== BT_3067 Quinoprotein amine dehydrogenase, Bacteroides thetaiotaomicron ==

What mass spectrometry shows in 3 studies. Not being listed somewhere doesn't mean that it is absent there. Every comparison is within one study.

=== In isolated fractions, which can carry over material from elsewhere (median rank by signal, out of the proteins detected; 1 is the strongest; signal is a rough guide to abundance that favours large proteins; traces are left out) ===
* cultured cells, membranes; rank 310 of 3200 (1 study)
* cultured cells, outer membrane vesicles; rank 170 of 760 (1 study)

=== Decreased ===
* rokA (glucokinase) deletion vs wild type — whole cells of Bacteroides thetaiotaomicron VPI-5482 — 1.8× (n=5)
* rokA deletion in ppGpp0 background vs ppGpp0 alone — whole cells of Bacteroides thetaiotaomicron VPI-5482 — 1.7× (n=6)